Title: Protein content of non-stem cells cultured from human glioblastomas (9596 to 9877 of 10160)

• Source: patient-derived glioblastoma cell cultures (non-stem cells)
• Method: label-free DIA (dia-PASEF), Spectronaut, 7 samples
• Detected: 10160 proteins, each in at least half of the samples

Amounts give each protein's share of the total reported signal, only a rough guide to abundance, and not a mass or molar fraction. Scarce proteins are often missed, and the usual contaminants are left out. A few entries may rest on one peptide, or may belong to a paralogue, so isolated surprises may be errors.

rank	gene	accession	protein	amount (ppm)	found_in
9596	PROSER2	Q86WR7	Proline and serine-rich protein 2	2.4	5/7
9597	GEMIN7	Q9H840	Gem-associated protein 7	2.4	7/7
9598	SEMA7A	O75326	Semaphorin-7A	2.4	4/7
9599	DUSP4	Q13115	Dual specificity protein phosphatase 4	2.4	4/7
9600	EFNA5	P52803	Ephrin-A5	2.4	4/7
9601	ZCCHC14	Q8WYQ9	Zinc finger CCHC domain-containing protein 14	2.4	6/7
9602	HOXD13	P35453	Homeobox protein Hox-D13	2.4	6/7
9603	JADE3	Q92613	Protein Jade-3	2.4	5/7
9604	MIDN	Q504T8	Midnolin	2.4	4/7
9605	ACD	Q96AP0	Adrenocortical dysplasia protein homolog	2.4	7/7
9606	DXO	O77932	Decapping and exoribonuclease protein	2.4	5/7
9607	TTC3	P53804	E3 ubiquitin-protein ligase TTC3	2.4	7/7
9608	TSHZ3	Q63HK5	Teashirt homolog 3	2.4	7/7
9609	SLC4A4	Q9Y6R1	Electrogenic sodium bicarbonate cotransporter 1	2.4	6/7
9610	ICAM5	Q9UMF0	Intercellular adhesion molecule 5	2.4	5/7
9611	FEM1B	Q9UK73	Protein fem-1 homolog B	2.4	7/7
9612	FILIP1	Q7Z7B0	Filamin-A-interacting protein 1	2.4	5/7
9613	RBM46	Q8TBY0	Probable RNA-binding protein 46	2.4	4/7
9614	ANO8	Q9HCE9	Anoctamin-8	2.4	7/7
9615	PCDH15	Q96QU1	Protocadherin-15	2.4	5/7
9616	NSD1	Q96L73	Histone-lysine N-methyltransferase, H3 lysine-36 specific	2.4	7/7
9617	NDUFV3	P56181	NADH dehydrogenase [ubiquinone] flavoprotein 3, mitochondrial	2.4	4/7
9618	GPATCH2L	Q9NWQ4	G patch domain-containing protein 2-like	2.3	7/7
9619	CNTNAP4	Q9C0A0	Contactin-associated protein-like 4	2.3	5/7
9620	VEGFC	P49767	Vascular endothelial growth factor C	2.3	5/7
9621	TBCCD1	Q9NVR7	TBCC domain-containing protein 1	2.3	7/7
9622	ARG2	P78540	Arginase-2, mitochondrial	2.3	5/7
9623	SUPT7L	O94864	STAGA complex 65 subunit gamma	2.3	7/7
9624	DOCK8	Q8NF50	Dedicator of cytokinesis protein 8	2.3	4/7
9625	CA8	P35219	Carbonic anhydrase-related protein	2.3	4/7
9626	DUSP10	Q9Y6W6	Dual specificity protein phosphatase 10	2.3	7/7
9627	RGS6	P49758	Regulator of G-protein signaling 6	2.3	6/7
9628	PCDHGA12	O60330	Protocadherin gamma-A12	2.3	6/7
9629	MARK4	Q96L34	MAP/microtubule affinity-regulating kinase 4	2.3	7/7
9630	KCNK2	O95069	Potassium channel subfamily K member 2	2.3	6/7
9631	E4F1	Q66K89	Transcription factor E4F1	2.3	7/7
9632	SFN	P31947	14-3-3 protein sigma	2.3	6/7
9633	CARD9	Q9H257	Caspase recruitment domain-containing protein 9	2.3	7/7
9634	JAKMIP2	Q96AA8	Janus kinase and microtubule-interacting protein 2	2.3	4/7
9635	KIZ	Q2M2Z5	Centrosomal protein kizuna	2.3	7/7
9636	BMPER	Q8N8U9	BMP-binding endothelial regulator protein	2.3	5/7
9637	TATDN2	Q93075	3'-5' RNA nuclease TATDN2	2.3	6/7
9638	SNN	O75324	Stannin	2.3	7/7
9639	YJU2	Q9BW85	Splicing factor YJU2	2.3	7/7
9640	EPC1	Q9H2F5	Enhancer of polycomb homolog 1	2.3	7/7
9641	CCND2	P30279	G1/S-specific cyclin-D2	2.3	4/7
9642	ASXL1	Q8IXJ9	Polycomb group protein ASXL1	2.3	5/7
9643	RBL1	P28749	Retinoblastoma-like protein 1	2.3	5/7
9644	CCDC85C	A6NKD9	Coiled-coil domain-containing protein 85C	2.3	7/7
9645	ILDR2	Q71H61	Immunoglobulin-like domain-containing receptor 2	2.3	4/7
9646	STX1A	Q16623	Syntaxin-1A	2.3	4/7
9647	ACBD7	Q8N6N7	Acyl-CoA-binding domain-containing protein 7	2.3	5/7
9648	RIMS1	Q86UR5	Regulating synaptic membrane exocytosis protein 1	2.3	4/7
9649	ST18	O60284	Suppression of tumorigenicity 18 protein	2.3	5/7
9650	ZNHIT3	Q15649	Zinc finger HIT domain-containing protein 3	2.3	7/7
9651	METTL22	Q9BUU2	Methyltransferase-like protein 22	2.3	5/7
9652	AMBRA1	Q9C0C7	Activating molecule in BECN1-regulated autophagy protein 1	2.3	7/7
9653	FAM131B	Q86XD5	Protein FAM131B	2.3	6/7
9654	CRAMP1	Q96RY5	Protein cramped-like	2.3	7/7
9655	PCGF3	Q3KNV8	Polycomb group RING finger protein 3	2.3	7/7
9656	ODF2	Q5BJF6	Outer dense fiber protein 2	2.3	5/7
9657	IQCE	Q6IPM2	IQ domain-containing protein E	2.3	6/7
9658	ASTE1	Q2TB18	Single-strand DNA endonuclease ASTE1	2.3	4/7
9659	ZCCHC3	Q9NUD5	Zinc finger CCHC domain-containing protein 3	2.3	7/7
9660	ARHGEF25	Q86VW2	Rho guanine nucleotide exchange factor 25	2.3	7/7
9661	CENPU	Q71F23	Centromere protein U	2.3	5/7
9662	HOMER2	Q9NSB8	Homer protein homolog 2	2.2	4/7
9663	ITGB1BP2	Q9UKP3	Integrin beta-1-binding protein 2	2.2	4/7
9664	LSM11	P83369	U7 snRNA-associated Sm-like protein LSm11	2.2	4/7
9665	TMEM143	Q96AN5	Transmembrane protein 143	2.2	6/7
9666	RETREG1	Q9H6L5	Reticulophagy regulator 1	2.2	7/7
9667	MEX3A	A1L020	RNA-binding protein MEX3A	2.2	4/7
9668	TAF1B	Q53T94	TATA box-binding protein-associated factor RNA polymerase I subunit B	2.2	7/7
9669	TAF1	P21675	Transcription initiation factor TFIID subunit 1	2.2	5/7
9670	GLYCTK	Q8IVS8	Glycerate kinase	2.2	6/7
9671	HIPK2	Q9H2X6	Homeodomain-interacting protein kinase 2	2.2	5/7
9672	COL8A2	P25067	Collagen alpha-2(VIII) chain	2.2	4/7
9673	NFKBIL1	Q9UBC1	NF-kappa-B inhibitor-like protein 1	2.2	6/7
9674	SFMBT1	Q9UHJ3	Scm-like with four MBT domains protein 1	2.2	6/7
9675	SPA17	Q15506	Sperm surface protein Sp17	2.2	5/7
9676	CCDC82	Q8N4S0	Coiled-coil domain-containing protein 82	2.2	7/7
9677	KHK	P50053	Ketohexokinase	2.2	4/7
9678	ZDHHC20	Q5W0Z9	Palmitoyltransferase ZDHHC20	2.2	7/7
9679	TMEM171	Q8WVE6	Transmembrane protein 171	2.2	5/7
9680	SMIM13	P0DJ93	Small integral membrane protein 13	2.2	7/7
9681	SP4	Q02446	Transcription factor Sp4	2.2	5/7
9682	ESPL1	Q14674	Separin	2.2	6/7
9683	PKMYT1	Q99640	Membrane-associated tyrosine- and threonine-specific cdc2-inhibitory kinase	2.2	4/7
9684	ULK4	Q96C45	Serine/threonine-protein kinase ULK4	2.2	6/7
9685	ZNF549	Q6P9A3	Zinc finger protein 549	2.2	7/7
9686	RBM45	Q8IUH3	RNA-binding protein 45	2.2	7/7
9687	ZNF644	Q9H582	Zinc finger protein 644	2.2	7/7
9688	WWC1	Q8IX03	Protein KIBRA	2.2	6/7
9689	C2CD3	Q4AC94	C2 domain-containing protein 3	2.2	7/7
9690	FBXL7	Q9UJT9	F-box/LRR-repeat protein 7	2.2	7/7
9691	RASSF3	Q86WH2	Ras association domain-containing protein 3	2.2	7/7
9692	PEX2	P28328	Peroxisome biogenesis factor 2	2.2	7/7
9693	POLK	Q9UBT6	DNA polymerase kappa	2.2	7/7
9694	C16orf86	Q6ZW13	Uncharacterized protein C16orf86	2.2	5/7
9695	SUZ12	Q15022	Polycomb protein SUZ12	2.2	7/7
9696	BCORL1	Q5H9F3	BCL-6 corepressor-like protein 1	2.2	7/7
9697	TAF1C	Q15572	TATA box-binding protein-associated factor RNA polymerase I subunit C	2.2	4/7
9698	PRIMPOL	Q96LW4	DNA-directed primase/polymerase protein	2.2	6/7
9699	APEX2	Q9UBZ4	DNA-(apurinic or apyrimidinic site) endonuclease 2	2.2	5/7
9700	DNAJC28	Q9NX36	DnaJ homolog subfamily C member 28	2.2	6/7
9701	ARHGEF26	Q96DR7	Rho guanine nucleotide exchange factor 26	2.2	4/7
9702	MEGF10	Q96KG7	Multiple epidermal growth factor-like domains protein 10	2.2	7/7
9703	SFRP2	Q96HF1	Secreted frizzled-related protein 2	2.2	4/7
9704	TBX18	O95935	T-box transcription factor TBX18	2.2	6/7
9705	DPF3	Q92784	Zinc finger protein DPF3	2.2	7/7
9706	ZKSCAN4	Q969J2	Zinc finger protein with KRAB and SCAN domains 4	2.2	6/7
9707	TNFRSF10A	O00220	Tumor necrosis factor receptor superfamily member 10A	2.2	5/7
9708	RAD51D	O75771	DNA repair protein RAD51 homolog 4	2.2	7/7
9709	ZNF217	O75362	Zinc finger protein 217	2.2	7/7
9710	WDR76	Q9H967	WD repeat-containing protein 76	2.2	6/7
9711	ADGRL2	O95490	Adhesion G protein-coupled receptor L2	2.2	7/7
9712	KIAA1549L	Q6ZVL6	UPF0606 protein KIAA1549L	2.2	7/7
9713	PIEZO2	Q9H5I5	Piezo-type mechanosensitive ion channel component 2	2.2	5/7
9714	PCGF6	Q9BYE7	Polycomb group RING finger protein 6	2.2	7/7
9715	SEPTIN3	Q9UH03	Neuronal-specific septin-3	2.2	7/7
9716	MUTYH	Q9UIF7	Adenine DNA glycosylase	2.1	4/7
9717	ZDHHC7	Q9NXF8	Palmitoyltransferase ZDHHC7	2.1	7/7
9718	SLC37A1	P57057	Glucose-6-phosphate exchanger SLC37A1	2.1	5/7
9719	RNF138	Q8WVD3	E3 ubiquitin-protein ligase RNF138	2.1	5/7
9720	LPIN3	Q9BQK8	Phosphatidate phosphatase LPIN3	2.1	5/7
9721	KIAA0753	Q2KHM9	Protein moonraker	2.1	4/7
9722	SETD9	Q8NE22	SET domain-containing protein 9	2.1	7/7
9723	LPL	P06858	Lipoprotein lipase	2.1	7/7
9724	MAP6	Q96JE9	Microtubule-associated protein 6	2.1	5/7
9725	BIN2	Q9UBW5	Bridging integrator 2	2.1	4/7
9726	ZFP64	Q9NTW7	Zinc finger protein 64	2.1	6/7
9727	PSRC1	Q6PGN9	Proline/serine-rich coiled-coil protein 1	2.1	6/7
9728	RNF152	Q8N8N0	E3 ubiquitin-protein ligase RNF152	2.1	6/7
9729	ZNF667	Q5HYK9	Zinc finger protein 667	2.1	5/7
9730	CHAF1B	Q13112	Chromatin assembly factor 1 subunit B	2.1	7/7
9731	ID4	P47928	DNA-binding protein inhibitor ID-4	2.1	5/7
9732	BRPF3	Q9ULD4	Bromodomain and PHD finger-containing protein 3	2.1	7/7
9733	ITIH6	Q6UXX5	Inter-alpha-trypsin inhibitor heavy chain H6	2.1	4/7
9734	PLCL2	Q9UPR0	Inactive phospholipase C-like protein 2	2.1	7/7
9735	DEPTOR	Q8TB45	DEP domain-containing mTOR-interacting protein	2.1	4/7
9736	HMGXB3	Q12766	HMG domain-containing protein 3	2.1	7/7
9737	CABIN1	Q9Y6J0	Calcineurin-binding protein cabin-1	2.1	7/7
9738	BCDIN3D	Q7Z5W3	RNA 5'-monophosphate methyltransferase	2.1	5/7
9739	BAMBI	Q13145	BMP and activin membrane-bound inhibitor homolog	2.1	7/7
9740	DNAH7	Q8WXX0	Dynein axonemal heavy chain 7	2.1	6/7
9741	KMT2E	Q8IZD2	Inactive histone-lysine N-methyltransferase 2E	2.1	6/7
9742	NBEAL2	Q6ZNJ1	Neurobeachin-like protein 2	2.1	7/7
9743	CDC6	Q99741	Cell division control protein 6 homolog	2.1	4/7
9744	CBFA2T2	O43439	Protein CBFA2T2	2.1	7/7
9745	SLC16A4	O15374	Monocarboxylate transporter 5	2.1	7/7
9746	KITLG	P21583	Kit ligand	2.1	7/7
9747	TGFBR3	Q03167	Transforming growth factor beta receptor type 3	2.1	6/7
9748	ZNF264	O43296	Zinc finger protein 264	2.1	6/7
9749	PRKX	P51817	cAMP-dependent protein kinase catalytic subunit PRKX	2.1	5/7
9750	TMEM102	Q8N9M5	Transmembrane protein 102	2.1	4/7
9751	VAV1	P15498	Proto-oncogene vav	2.1	5/7
9752	POLH	Q9Y253	DNA polymerase eta	2.1	7/7
9753	CACNB4	O00305	Voltage-dependent L-type calcium channel subunit beta-4	2.1	4/7
9754	CDK20	Q8IZL9	Cyclin-dependent kinase 20	2.1	7/7
9755	ABCC9	O60706	ATP-binding cassette sub-family C member 9	2.1	4/7
9756	SOX12	O15370	Transcription factor SOX-12	2.1	4/7
9757	KLHL2	O95198	Kelch-like protein 2	2.1	4/7
9758	POLR1F	Q3B726	DNA-directed RNA polymerase I subunit RPA43	2.1	7/7
9759	ARMC7	Q9H6L4	Armadillo repeat-containing protein 7	2	5/7
9760	VDR	P11473	Vitamin D3 receptor	2	5/7
9761	ZNF845	Q96IR2	Zinc finger protein 845	2	7/7
9762	GRIA4	P48058	Glutamate receptor 4	2	4/7
9763	BAIAP3	O94812	BAI1-associated protein 3	2	4/7
9764	S100A2	P29034	Protein S100-A2	2	4/7
9765	PRR14L	Q5THK1	Protein PRR14L	2	7/7
9766	SEMA3B	Q13214	Semaphorin-3B	2	5/7
9767	FAM171B	Q6P995	Protein FAM171B	2	5/7
9768	ZNF784	Q8NCA9	Zinc finger protein 784	2	7/7
9769	PLEK2	Q9NYT0	Pleckstrin-2	2	6/7
9770	TTC12	Q9H892	Tetratricopeptide repeat protein 12	2	7/7
9771	PTPRO	Q16827	Receptor-type tyrosine-protein phosphatase O	2	5/7
9772	PTPRN2	Q92932	Receptor-type tyrosine-protein phosphatase N2	2	6/7
9773	LRRC75A	Q8NAA5	Leucine-rich repeat-containing protein 75A	2	5/7
9774	CD84	Q9UIB8	SLAM family member 5	2	4/7
9775	FANCL	Q9NW38	E3 ubiquitin-protein ligase FANCL	2	4/7
9776	CSMD2	Q7Z408	CUB and sushi domain-containing protein 2	2	7/7
9777	MTF1	Q14872	Metal regulatory transcription factor 1	2	6/7
9778	MAMLD1	Q13495	Mastermind-like domain-containing protein 1	2	5/7
9779	TMEM185A	Q8NFB2	Transmembrane protein 185A	2	6/7
9780	COX18	Q8N8Q8	Cytochrome c oxidase assembly protein COX18, mitochondrial	2	7/7
9781	TCF4	P15884	Transcription factor 4	2	7/7
9782	RBM18	Q96H35	Probable RNA-binding protein 18	2	5/7
9783	ZNF511	Q8NB15	Zinc finger protein 511	2	7/7
9784	MYPOP	Q86VE0	Myb-related transcription factor, partner of profilin	2	7/7
9785	XIRP1	Q702N8	Xin actin-binding repeat-containing protein 1	2	6/7
9786	E2F5	Q15329	Transcription factor E2F5	2	4/7
9787	LRRC49	Q8IUZ0	Leucine-rich repeat-containing protein 49	2	6/7
9788	TAF9B	Q9HBM6	Transcription initiation factor TFIID subunit 9B	2	6/7
9789	ZNF76	P36508	Zinc finger protein 76	2	6/7
9790	PPM1M	Q96MI6	Protein phosphatase 1M	2	5/7
9791	ZNF587	Q96SQ5	Zinc finger protein 587	2	7/7
9792	PIAS3	Q9Y6X2	E3 SUMO-protein ligase PIAS3	2	5/7
9793	REM1	O75628	GTP-binding protein REM 1	2	7/7
9794	CASD1	Q96PB1	N-acetylneuraminate (7)9-O-acetyltransferase	2	6/7
9795	FBXL17	Q9UF56	F-box/LRR-repeat protein 17	2	7/7
9796	ANAPC11	Q9NYG5	Anaphase-promoting complex subunit 11	2	6/7
9797	ARRDC3	Q96B67	Arrestin domain-containing protein 3	2	5/7
9798	CDA	P32320	Cytidine deaminase	2	5/7
9799	GTF2IRD1	Q9UHL9	General transcription factor II-I repeat domain-containing protein 1	2	4/7
9800	SLC9A9	Q8IVB4	Sodium/hydrogen exchanger 9	2	6/7
9801	ACP5	P13686	Tartrate-resistant acid phosphatase type 5	1.9	6/7
9802	BCOR	Q6W2J9	BCL-6 corepressor	1.9	7/7
9803	B9D1	Q9UPM9	B9 domain-containing protein 1	1.9	4/7
9804	LYSET	Q8N6I4	Lysosomal enzyme trafficking factor	1.9	4/7
9805	ADCK5	Q3MIX3	Uncharacterized aarF domain-containing protein kinase 5	1.9	5/7
9806	TAFAZZIN	Q16635	Tafazzin	1.9	7/7
9807	ZNF672	Q499Z4	Zinc finger protein 672	1.9	5/7
9808	PARD6B	Q9BYG5	Partitioning defective 6 homolog beta	1.9	4/7
9809	TTC33	Q6PID6	Tetratricopeptide repeat protein 33	1.9	7/7
9810	CDKL5	O76039	Cyclin-dependent kinase-like 5	1.9	7/7
9811	ICE1	Q9Y2F5	Little elongation complex subunit 1	1.9	6/7
9812	PRICKLE3	O43900	Prickle planar cell polarity protein 3	1.9	6/7
9813	ZNF7	P17097	Zinc finger protein 7	1.9	5/7
9814	SYK	P43405	Tyrosine-protein kinase SYK	1.9	4/7
9815	ZBTB22	O15209	Zinc finger and BTB domain-containing protein 22	1.9	6/7
9816	ZBTB18	Q99592	Zinc finger and BTB domain-containing protein 18	1.9	6/7
9817	CLCN4	P51793	H(+)/Cl(-) exchange transporter 4	1.9	5/7
9818	AFF3	P51826	AF4/FMR2 family member 3	1.9	4/7
9819	HDAC11	Q96DB2	Histone deacetylase 11	1.9	4/7
9820	ZNF658	Q5TYW1	Zinc finger protein 658	1.9	7/7
9821	SLC41A2	Q96JW4	Solute carrier family 41 member 2	1.9	4/7
9822	CCDC18	Q5T9S5	Coiled-coil domain-containing protein 18	1.9	4/7
9823	GPANK1	O95872	G patch domain and ankyrin repeat-containing protein 1	1.9	6/7
9824	GRIA3	P42263	Glutamate receptor 3	1.9	5/7
9825	BCLAF3	A2AJT9	BCLAF1 and THRAP3 family member 3	1.9	4/7
9826	KIAA1549	Q9HCM3	UPF0606 protein KIAA1549	1.9	7/7
9827	JADE2	Q9NQC1	E3 ubiquitin-protein ligase Jade-2	1.9	7/7
9828	FASTK	Q14296	Fas-activated serine/threonine kinase	1.9	7/7
9829	ADGRL3	Q9HAR2	Adhesion G protein-coupled receptor L3	1.9	7/7
9830	SLC4A8	Q2Y0W8	Electroneutral sodium bicarbonate exchanger 1	1.9	6/7
9831	SPICE1	Q8N0Z3	Spindle and centriole-associated protein 1	1.9	7/7
9832	PAMR1	Q6UXH9	Inactive serine protease PAMR1	1.8	7/7
9833	ZC3H8	Q8N5P1	Zinc finger CCCH domain-containing protein 8	1.8	6/7
9834	SIX1	Q15475	Homeobox protein SIX1	1.8	7/7
9835	SGK1	O00141	Serine/threonine-protein kinase Sgk1	1.8	4/7
9836	EPC2	Q52LR7	Enhancer of polycomb homolog 2	1.8	5/7
9837	OLFML2A	Q68BL7	Olfactomedin-like protein 2A	1.8	4/7
9838	HJURP	Q8NCD3	Holliday junction recognition protein	1.8	5/7
9839	SPOP	O43791	Speckle-type POZ protein	1.8	6/7
9840	ZDHHC21	Q8IVQ6	Palmitoyltransferase ZDHHC21	1.8	7/7
9841	CLK2	P49760	Dual specificity protein kinase CLK2	1.8	5/7
9842	CCN3	P48745	CCN family member 3	1.8	4/7
9843	LRRC17	Q8N6Y2	Leucine-rich repeat-containing protein 17	1.8	5/7
9844	ANKRD9	Q96BM1	Ankyrin repeat domain-containing protein 9	1.8	6/7
9845	DERPC	P0CG12	Decreased expression in renal and prostate cancer protein	1.8	5/7
9846	ARHGAP20	Q9P2F6	Rho GTPase-activating protein 20	1.8	7/7
9847	ZNF276	Q8N554	Zinc finger protein 276	1.8	5/7
9848	MPP4	Q96JB8	MAGUK p55 subfamily member 4	1.8	5/7
9849	INO80D	Q53TQ3	INO80 complex subunit D	1.8	5/7
9850	CHAC1	Q9BUX1	Glutathione-specific gamma-glutamylcyclotransferase 1	1.8	5/7
9851	PRDM15	P57071	PR domain zinc finger protein 15	1.8	6/7
9852	RMI1	Q9H9A7	RecQ-mediated genome instability protein 1	1.8	5/7
9853	PEAR1	Q5VY43	Platelet endothelial aggregation receptor 1	1.8	6/7
9854	L1RE1	Q9UN81	LINE-1 retrotransposable element ORF1 protein	1.8	7/7
9855	EXO1	Q9UQ84	Exonuclease 1	1.8	5/7
9856	FAAH	O00519	Fatty-acid amide hydrolase 1	1.8	7/7
9857	COL9A1	P20849	Collagen alpha-1(IX) chain	1.8	4/7
9858	CCNE2	O96020	G1/S-specific cyclin-E2	1.8	4/7
9859	SMIM26	A0A096LP01	Small integral membrane protein 26	1.8	7/7
9860	GPRC5C	Q9NQ84	G-protein coupled receptor family C group 5 member C	1.8	7/7
9861	IFT70B	Q8N4P2	Intraflagellar transport protein 70B	1.8	4/7
9862	LIN52	Q52LA3	Protein lin-52 homolog	1.8	4/7
9863	STK36	Q9NRP7	Serine/threonine-protein kinase 36	1.7	5/7
9864	ZNF691	Q5VV52	Zinc finger protein 691	1.7	4/7
9865	CRACR2A	Q9BSW2	EF-hand calcium-binding domain-containing protein 4B	1.7	6/7
9866	ELAVL2	Q12926	ELAV-like protein 2	1.7	4/7
9867	REXO1	Q8N1G1	RNA exonuclease 1 homolog	1.7	4/7
9868	NUFIP1	Q9UHK0	FMR1-interacting protein NUFIP1	1.7	4/7
9869	ZFP3	Q96NJ6	Zinc finger protein 3 homolog	1.7	6/7
9870	ZNF616	Q08AN1	Zinc finger protein 616	1.7	4/7
9871	FAM222B	Q8WU58	Protein FAM222B	1.7	7/7
9872	SLC35A5	Q9BS91	UDP-sugar transporter protein SLC35A5	1.7	7/7
9873	SNAPC1	Q16533	snRNA-activating protein complex subunit 1	1.7	7/7
9874	LSM10	Q969L4	U7 snRNA-associated Sm-like protein LSm10	1.7	6/7
9875	PCSK7	Q16549	Proprotein convertase subtilisin/kexin type 7	1.7	4/7
9876	PDE7A	Q13946	High affinity 3',5'-cyclic-AMP phosphodiesterase 7A	1.7	6/7
9877	CCDC102B	Q68D86	Coiled-coil domain-containing protein 102B	1.7	4/7